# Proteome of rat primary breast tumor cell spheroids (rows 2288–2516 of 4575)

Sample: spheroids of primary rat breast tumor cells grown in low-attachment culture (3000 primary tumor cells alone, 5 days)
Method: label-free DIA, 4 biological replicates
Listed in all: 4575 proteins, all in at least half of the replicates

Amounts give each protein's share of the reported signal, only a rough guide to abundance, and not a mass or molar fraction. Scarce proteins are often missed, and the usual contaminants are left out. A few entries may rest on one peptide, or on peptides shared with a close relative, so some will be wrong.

Crat – Carnitine O-acetyltransferase [Q704S8]  38 ppm
Cd276 – CD276 antigen [Q7TPB4]  38 ppm
Ogt – UDP-N-acetylglucosamine--peptide N-acetylglucosaminyltransferase 110 kDa subunit [P56558]  38 ppm
Dhodh – Dihydroorotate dehydrogenase (quinone), mitochondrial [Q63707]  38 ppm
Camk2g – Calcium/calmodulin-dependent protein kinase type II subunit gamma [P11730]  38 ppm
Trappc11 – Trafficking protein particle complex subunit 11 [D3ZHI8]  38 ppm, seen in 3 of 4
Rcc1 – Regulator of chromosome condensation 1 [B1H227]  38 ppm
Oga – Protein O-GlcNAcase [Q8VIJ5]  37 ppm
Sdc1 – Syndecan-1 [P26260]  37 ppm, seen in 3 of 4
Nfkb1 – Nuclear factor NF-kappa-B p105 subunit [Q63369]  37 ppm
Mon2 – Protein MON2 homolog [D3ZKH2]  37 ppm
Snrpa – U1 small nuclear ribonucleoprotein A [Q5U214]  37 ppm
Jpt1 – Jupiter microtubule associated homolog 1 [Q6AXU6]  37 ppm
Hccs – Holocytochrome c-type synthase [D3ZL85]  37 ppm
Pip4k2c – Phosphatidylinositol 5-phosphate 4-kinase type-2 gamma [O88370]  37 ppm
Agfg1 – Arf-GAP domain and FG repeat-containing protein 1 [Q4KLH5]  37 ppm
Fn3krp – protein-ribulosamine 3-kinase [B2RYN1]  37 ppm
Psmg3 – Proteasome assembly chaperone 3 [D3ZIU2]  37 ppm
Napg – NSF attachment protein gamma [A0A0G2K350]  37 ppm
Pvr – PVR cell adhesion molecule [Q5U334]  37 ppm
Ube2h – Ubiquitin-conjugating enzyme E2H [M0R4P9]  37 ppm
Top1 – DNA topoisomerase 1 [Q9WUL0]  37 ppm
Nr3c1 – Glucocorticoid receptor [P06536]  37 ppm
Tkfc – Triokinase/FMN cyclase [Q4KLZ6]  37 ppm
Cd1d – Antigen-presenting glycoprotein CD1d [Q63493]  37 ppm, seen in 3 of 4
Eng – Endoglin [Q6Q3E8]  37 ppm
ENSRNOG00000063112 – UDP-glucose glycoprotein glucosyltransferase 2 [A0A8I6AAP2]  37 ppm, seen in 3 of 4
Yipf3 – Protein YIPF3 [Q6TUD4]  37 ppm
Ppp1r12a – Protein phosphatase 1 regulatory subunit 12A [Q10728]  37 ppm
Cul4b – Cullin 4B [D3ZK73]  37 ppm
Abcg3l3 – ATP-binding cassette, subfamily G (WHITE), member 3-like 3 [A0A8I6ACK9]  37 ppm
Dcaf8 – DDB1- and CUL4-associated factor 8 [Q5U2M6]  37 ppm
Alg11 – GDP-Man:Man(3)GlcNAc(2)-PP-Dol alpha-1,2-mannosyltransferase [D3ZCQ2]  37 ppm, seen in 3 of 4
Srsf1 – Serine/arginine-rich splicing factor 1 [D4A9L2]  37 ppm
Coq9 – Ubiquinone biosynthesis protein COQ9, mitochondrial [Q68FT1]  37 ppm
Col4a2 – Collagen type IV alpha 2 chain [F1M6Q3]  36 ppm
Mia3 – MIA SH3 domain ER export factor 3 [A0A0G2JVM2]  36 ppm
Clptm1 – CLPTM1 regulator of GABA type A receptor forward trafficking [B2RYF6]  36 ppm
Arl2 – ADP-ribosylation factor-like protein 2 [O08697]  36 ppm
Vps36 – Vacuolar protein-sorting-associated protein 36 [P0C0A2]  36 ppm
Oxsr1 – Serine/threonine-protein kinase OSR1 [A0A8I5ZNK2]  36 ppm
Tmod3 – Tropomodulin 3 [Q6AXW2]  36 ppm
Crabp2 – Cellular retinoic acid-binding protein 2 [P51673]  36 ppm, seen in 3 of 4
Dab2 – Disabled homolog 2 [O88797]  36 ppm
Spg21 – Maspardin [Q5XIC4]  36 ppm
Hdac6 – Histone deacetylase 6 [D3ZVD8]  36 ppm
Nherf1 – Na(+)/H(+) exchange regulatory cofactor NHE-RF1 [Q9JJ19]  36 ppm
Bdh1 – D-beta-hydroxybutyrate dehydrogenase, mitochondrial [P29147]  36 ppm
Nxn – Nucleoredoxin [A0A8I6A4C2]  36 ppm
Chchd4 – Mitochondrial intermembrane space import and assembly protein 40 [Q5BJN5]  36 ppm
Dhrs7b – Dehydrogenase/reductase SDR family member 7B [Q5RJY4]  36 ppm
Ptpmt1 – Phosphatidylglycerophosphatase and protein-tyrosine phosphatase 1 [P0C089]  36 ppm
Slc66a3 – Solute carrier family 66 member 3 [G3V6N5]  36 ppm
Dpp9 – Dipeptidyl peptidase 9 [A0A8I6GBE0]  36 ppm
Hspa14 – Heat shock 70 kDa protein 14 [Q6AYB4]  36 ppm
Gpr162 – procollagen-proline 3-dioxygenase [D4AAS1]  36 ppm
Nt5dc2 – 5'-nucleotidase domain-containing protein 2 [Q6Q0N3]  36 ppm
G6pc3 – Glucose-6-phosphatase 3 [Q6AZ83]  36 ppm
Rnf114 – E3 ubiquitin-protein ligase RNF114 [Q6J2U6]  36 ppm
Brd9 – Bromodomain containing 9 [D4ACF5]  36 ppm, seen in 3 of 4
Pam16 – Presequence translocase associated motor 16 [D3ZZV1]  36 ppm
Nudt2 – Bis(5'-nucleosyl)-tetraphosphatase [asymmetrical] [Q6PEC0]  36 ppm
Naglu – N-acetyl-alpha-glucosaminidase [D3ZZL3]  36 ppm
Mrps25 – Small ribosomal subunit protein mS25 [Q4QR80]  36 ppm
Gipc1 – PDZ domain-containing protein GIPC1 [Q9Z254]  36 ppm
Zranb2 – Zinc finger Ran-binding domain-containing protein 2 [O35986]  36 ppm
Rab13 – Ras-related protein Rab-13 [P35286]  36 ppm
Jpt2 – Jupiter microtubule associated homolog 2 [Q5BK20]  36 ppm
Tmem30a – Cell cycle control protein 50A [Q6AY41]  35 ppm
Mthfd2 – methenyltetrahydrofolate cyclohydrolase [D4A1Y5]  35 ppm
Cab39l – Calcium binding protein 39-like [Q5XIJ7]  35 ppm
Fus – FUS RNA binding protein [Q5PQK2]  35 ppm
Ccdc25 – Coiled-coil domain-containing protein 25 [D4AAU6]  35 ppm
Rpa1 – Replication protein A subunit [Q7TP21]  35 ppm
Ube2l6 – Ubiquitin/ISG15-conjugating enzyme E2 L6 [Q4V8J2]  35 ppm
Mxra7 – Matrix remodeling associated 7 [M0RA39]  35 ppm
Tomm40 – Mitochondrial import receptor subunit TOM40 homolog [Q75Q40]  35 ppm
Rras – Ras-related protein R-Ras [D3Z8L7]  35 ppm
Ube2g2 – Ubiquitin-conjugating enzyme E2G 2 [B2RYD0]  35 ppm
Ttc1 – Tetratricopeptide repeat domain 1 [Q66H09]  35 ppm
Osbpl11 – Oxysterol-binding protein [B5DF74]  35 ppm
Denr – Density-regulated protein [D3ZU54]  35 ppm
Pip4p2 – Type 2 phosphatidylinositol 4,5-bisphosphate 4-phosphatase [Q4V888]  35 ppm
Trip13 – Pachytene checkpoint protein 2 homolog [Q5XHZ9]  35 ppm, seen in 3 of 4
Nlrx1 – NLR family member X1 [Q5FVQ8]  35 ppm
Plpp3 – Phospholipid phosphatase 3 [P97544]  35 ppm
Wdr44 – WD repeat-containing protein 44 [Q9R037]  35 ppm
Pin4 – Peptidyl-prolyl cis-trans isomerase [M0RCP9]  35 ppm
Plscr3 – Phospholipid scramblase 3 [Q6QBQ4]  35 ppm, seen in 3 of 4
Pelo – Protein pelota homolog [Q5XIP1]  35 ppm
Sntb2 – Syntrophin, beta 2 [D3ZMX6]  35 ppm
Ifgga2l1 – Similar to interferon-inducible GTPase [F7F0H6]  35 ppm
Washc4 – WASH complex subunit 4 [D4A7I6]  35 ppm
Lmo7 – LIM domain 7 [A0A0G2K8R3]  35 ppm
Csnk2a2 – Casein kinase 2 alpha 2 [F7FH41]  34 ppm
Synj2bp – Synaptojanin-2-binding protein [Q9WVJ4]  34 ppm
Mrpl47 – Mitochondrial ribosomal protein L47 [Q3B8R7]  34 ppm
Gigyf2 – GRB10 interacting GYF protein 2 [A0A8I5ZS67]  34 ppm, seen in 3 of 4
Fech – Ferrochelatase [D3ZBM3]  34 ppm
Kpna2 – Importin subunit alpha [Q6P6T9]  34 ppm
Atad1 – Outer mitochondrial transmembrane helix translocase [Q505J9]  34 ppm
Ndufs4 – NADH dehydrogenase [ubiquinone] iron-sulfur protein 4, mitochondrial [Q5XIF3]  34 ppm
Mrps27 – Mitochondrial ribosomal protein S27 [D4A3E8]  34 ppm
Vps25 – Vacuolar protein-sorting-associated protein 25 [P0C0A1]  34 ppm
Washc5 – WASH complex subunit 5 [A0A8I6AFP0]  34 ppm
Arhgef1 – Rho guanine nucleotide exchange factor 1 [Q9Z1I6]  34 ppm
Rab23 – RAB23, member RAS oncogene family [D3ZRM5]  34 ppm
Rai14 – Ankycorbin [Q5U312]  34 ppm
Rdh14 – Retinol dehydrogenase 14 [D3ZUY0]  34 ppm
Dnajc11 – DnaJ heat shock protein family (Hsp40) member C11 [B1WBY5]  34 ppm
Tax1bp3 – Tax1-binding protein 3 [Q4QQV1]  34 ppm
Lrrc40 – Leucine rich repeat containing 40 [G3V7I7]  34 ppm
Dbr1 – Debranching RNA lariats 1 [B2RYJ2]  34 ppm, seen in 3 of 4
Ehd1 – EH domain-containing protein 1 [Q641Z6]  34 ppm
Dtd1 – D-aminoacyl-tRNA deacylase [B0K014]  34 ppm
Acsf3 – Acyl-CoA synthetase family member 3 [D3ZUX7]  34 ppm
Fam120a – Family with sequence similarity 120A [D4AB03]  34 ppm
Hcfc1 – Host cell factor 1 [D3ZN95]  34 ppm
Rnf7 – Ring finger protein 7 [A0A8I6AAL1]  34 ppm
Trappc8 – Trafficking protein particle complex subunit 8 [F1M9W9]  34 ppm
Eml1 – Echinoderm microtubule-associated protein-like 1 [Q4V8C3]  34 ppm
Necap1 – Adaptin ear-binding coat-associated protein 1 [P69682]  34 ppm
Src – Proto-oncogene tyrosine-protein kinase Src [Q9WUD9]  34 ppm
Hnrnpc – Heterogeneous nuclear ribonucleoprotein C [G3V9R8]  34 ppm
Ube2e2 – Ubiquitin-conjugating enzyme E2E 2 [A0A8I6A2G8]  34 ppm
Myadm – Myeloid-associated differentiation marker [Q6VBQ5]  34 ppm
Gmds – GDP-mannose 4,6-dehydratase [Q3MHS7]  34 ppm
Cpb2 – Carboxypeptidase B2 [Q9EQV9]  33 ppm, seen in 3 of 4
Trnt1 – tRNA nucleotidyl transferase 1 [Q4VBH2]  33 ppm
Xpo5 – Exportin 5 [A0A8I6AKL8]  33 ppm
Rrm1 – Ribonucleoside-diphosphate reductase [Q5U2Q5]  33 ppm, seen in 3 of 4
Nup93 – Nuclear pore complex protein Nup93 [Q66HC5]  33 ppm
Ripk3 – Receptor-interacting serine/threonine-protein kinase 3 [Q9Z2P5]  33 ppm
Tamm41 – Phosphatidate cytidylyltransferase, mitochondrial [D3ZKT0]  33 ppm
Mrpl46 – Large ribosomal subunit protein mL46 [Q5RK00]  33 ppm
Mx2 – Interferon-induced GTP-binding protein Mx2 [P18589]  33 ppm, seen in 3 of 4
Eri3 – ERI1 exoribonuclease family member 3 [M0R8C5]  33 ppm, seen in 3 of 4
Atp1b1 – Sodium/potassium-transporting ATPase subunit beta-1 [P07340]  33 ppm, seen in 3 of 4
Ece1 – Endothelin-converting enzyme 1 [P42893]  33 ppm
Ate1 – Arginyl-tRNA--protein transferase 1 [A0A8I6AL43]  33 ppm
Mcm5 – DNA replication licensing factor MCM5 [E9PTS4]  33 ppm
Dnajc2 – DnaJ homolog subfamily C member 2 [Q7TQ20]  33 ppm
Nrbp1 – Nuclear receptor binding protein 1 [A0A8I6GAD6]  33 ppm
Appl1 – Adaptor protein, phosphotyrosine interacting with PH domain and leucine zipper 1 [D3ZWA8]  33 ppm
Adam17 – Disintegrin and metalloproteinase domain-containing protein 17 [Q9Z1K9]  32 ppm
Smc4 – Structural maintenance of chromosomes protein [A0A8I6GK63]  32 ppm, seen in 3 of 4
Usp9y – ubiquitinyl hydrolase 1 [A0A0G2JZU8]  32 ppm, seen in 3 of 4
Bud31 – Protein BUD31 homolog [O70454]  32 ppm
Apbb1ip – Amyloid beta precursor protein binding family B member 1 interacting protein [D3ZDZ1]  32 ppm
Gnao1 – Guanine nucleotide-binding protein G(o) subunit alpha [P59215]  32 ppm
Thbs4 – Thrombospondin-4 [P49744]  32 ppm, seen in 3 of 4
Wipi1 – WD repeat domain, phosphoinositide interacting 1 [A0A8L2Q1U4]  32 ppm
Pnpla8 – Calcium-independent phospholipase A2-gamma [D3ZRC4]  32 ppm, seen in 3 of 4
Ppa2 – inorganic diphosphatase [D4A830]  32 ppm
Mri1 – Methylthioribose-1-phosphate isomerase [Q5HZE4]  32 ppm
Papss2 – 3'-phosphoadenosine 5'-phosphosulfate synthase 2 [B5DFH4]  32 ppm
Dnajb12 – DnaJ heat shock protein family (Hsp40) member B12 [F7F4L4]  32 ppm
Araf – Serine/threonine-protein kinase A-Raf [P14056]  32 ppm
Col18a1 – Collagen type XVIII alpha 1 chain [A0A8I6GLR1]  32 ppm, seen in 3 of 4
Wdr26 – WD repeat-containing protein 26 [F1LTR1]  32 ppm
Rilpl1 – RILP-like protein 1 [D3ZUQ0]  32 ppm
Poldip2 – DNA polymerase delta interacting protein 2 [E9PT51]  32 ppm
Emc3 – ER membrane protein complex subunit 3 [Q5U2V8]  32 ppm
Yipf5 – Protein YIPF5 [Q5XID0]  32 ppm
Mrpl9 – Large ribosomal subunit protein bL9m [Q641X9]  32 ppm, seen in 3 of 4
Stk3 – Serine/threonine-protein kinase 3 [O54748]  32 ppm
Arhgap10 – Rho GTPase activating protein 10 [D4AB50]  32 ppm, seen in 3 of 4
Mcee – Methylmalonyl CoA epimerase [A0A8I5YC26]  32 ppm
Vps26c – VPS26 endosomal protein sorting factor C [E9PU42]  32 ppm
Rbmxrtl – RNA-binding motif protein, X chromosome retrogene-like [P84586]  32 ppm
Lsg1 – Large subunit GTPase 1 homolog [Q5BJT6]  32 ppm
C1h11orf58 – Small acidic protein [A0A8I6AVK1]  32 ppm
Rbbp4 – RB binding protein 4, chromatin remodeling factor [B5DFB2]  32 ppm
Gpc1 – Glypican-1 [P35053]  32 ppm, seen in 3 of 4
Gna11 – Guanine nucleotide-binding protein subunit alpha-11 [Q9JID2]  32 ppm
Bag1 – BAG family molecular chaperone regulator 1 [B0K019]  31 ppm
Prkce – Protein kinase C epsilon type [P09216]  31 ppm, seen in 3 of 4
Vti1b – Vesicle transport through interaction with t-SNAREs homolog 1B [P58200]  31 ppm
Ube2g1 – Ubiquitin-conjugating enzyme E2 G1 [P62255]  31 ppm
Aasdhppt – L-aminoadipate-semialdehyde dehydrogenase-phosphopantetheinyl transferase [B2RYJ4]  31 ppm
Aacs – Acetoacetyl-CoA synthetase [Q9JMI1]  31 ppm
Tsg101 – Tumor susceptibility gene 101 protein [Q6IRE4]  31 ppm
Dohh – Deoxyhypusine hydroxylase [Q5PPJ4]  31 ppm
Hyi – Putative hydroxypyruvate isomerase [F1LZJ4]  31 ppm
Polr2c – RNA polymerase II subunit C [Q5EB90]  31 ppm
Tsc22d4 – TSC22 domain family protein 4 [Q3B8N7]  31 ppm
Pxn – Paxillin [Q66H76]  31 ppm
Aarsd1 – Alanyl-tRNA editing protein Aarsd1 [Q5XI97]  31 ppm
S100a1 – Protein S100-A1 [P35467]  31 ppm
Ctnnd1 – Catenin delta 1 [A0A0G2JXM1]  31 ppm
Gstz1 – Maleylacetoacetate isomerase [P57113]  31 ppm
Nmral1 – NmrA-like family domain-containing protein 1 [P86172]  31 ppm
Nt5dc1 – 5'-nucleotidase domain containing 1 [B1WC66]  31 ppm
Abhd16a – Phosphatidylserine lipase ABHD16A [Q6MG55]  31 ppm
Tnc – Tenascin C [A0A8I6ARC1]  31 ppm, seen in 3 of 4
Ncbp1 – Nuclear cap-binding protein subunit 1 [Q56A27]  31 ppm
Chmp3 – Charged multivesicular body protein 3 [Q8CGS4]  31 ppm
Pars2 – Probable proline--tRNA ligase, mitochondrial [Q5M7W7]  31 ppm, seen in 3 of 4
Pym1 – PYM homolog 1, exon junction complex associated factor [A0A8I6GKW1]  31 ppm
Phf5a – PHD finger-like domain-containing protein 5A [P83871]  31 ppm
Abhd4 – Abhydrolase domain containing 4, N-acyl phospholipase B [A0A8I6ADA8]  31 ppm, seen in 3 of 4
Mapre2 – Microtubule-associated protein RP/EB family member 2 [Q3B8Q0]  31 ppm
Gpaa1 – Glycosylphosphatidylinositol anchor attachment 1 [F7EVW7]  31 ppm
Micu2 – Calcium uptake protein 2, mitochondrial [Q99P63]  31 ppm, seen in 3 of 4
Pdia5 – Protein disulfide-isomerase A5 [Q5I0H9]  30 ppm
Usp9x – ubiquitinyl hydrolase 1 [A0A0G2K2C7]  30 ppm
Spr – Sepiapterin reductase [P18297]  30 ppm
Rasa3 – Ras GTPase-activating protein 3 [Q9QYJ2]  30 ppm, seen in 3 of 4
Zbtb8os – Protein archease [M0R5Y9]  30 ppm
Rab3gap2 – Rab3 GTPase-activating protein non-catalytic subunit [Q5U1Z0]  30 ppm
Mrps26 – Small ribosomal subunit protein mS26 [Q9EPJ3]  30 ppm
Mgat1 – Alpha-1,3-mannosyl-glycoprotein 2-beta-N-acetylglucosaminyltransferase [Q09325]  30 ppm
Pdxp – Chronophin [Q8VD52]  30 ppm
Gbp7 – Similar to guanylate binding protein family, member 6 [D3ZV82]  30 ppm
Srxn1 – sulfiredoxin [Q7TP44]  30 ppm
Cxcl1 – Growth-regulated alpha protein [P14095]  30 ppm, seen in 2 of 4
Snrpepl2 – Small nuclear ribonucleoprotein E [D4A8M5]  30 ppm
Nufip2 – Nuclear FMR1 interacting protein 2 [A0A8I5ZQZ1]  30 ppm
Copz2 – Coatomer subunit zeta [D4ADP9]  30 ppm
Mtch1 – Mitochondrial carrier 1 [B0BN30]  30 ppm
Abhd12 – Lysophosphatidylserine lipase ABHD12 [Q6AYT7]  30 ppm
Sqle – Squalene monooxygenase [P52020]  30 ppm
Commd7 – COMM domain containing 7 [F7FBG3]  30 ppm
Myo9b – Unconventional myosin-IXb [Q63358]  30 ppm, seen in 3 of 4
Gramd4 – GRAM domain containing 4 [A0A8I6A0A6]  30 ppm
Sidt2 – SID1 transmembrane family member 2 [D3ZEH5]  30 ppm
Tmem115 – Transmembrane protein 115 [D3ZE59]  30 ppm
Phgdh – D-3-phosphoglycerate dehydrogenase [O08651]  30 ppm
Bola1 – BolA family member 1 [Q06C60]  30 ppm